## crn-4 3'-5' exonuclease crn-4, Caenorhabditis elegans [Q10905]

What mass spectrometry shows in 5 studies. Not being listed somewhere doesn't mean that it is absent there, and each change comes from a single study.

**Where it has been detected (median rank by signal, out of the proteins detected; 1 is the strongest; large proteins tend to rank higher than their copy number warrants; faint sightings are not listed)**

whole organism; no. 2900 of 5100 (2 studies, 2600 to 3300)

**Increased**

insoluble protein aggregates from Caenorhabditis elegans | day 6 vs day 0, wild type | 2.8-fold (n=3)
whole adult Caenorhabditis elegans worms fed E. coli HT115 | adult day 12 vs adult day 2, both control RNAi | 1.8-fold (n=5)
whole 4-day-old adult Caenorhabditis elegans EG1285 unc-47p::GFP GABAergic reporter worms | 200 µg/mL silica nanoparticles vs water mock control | 2.1-fold (n=6)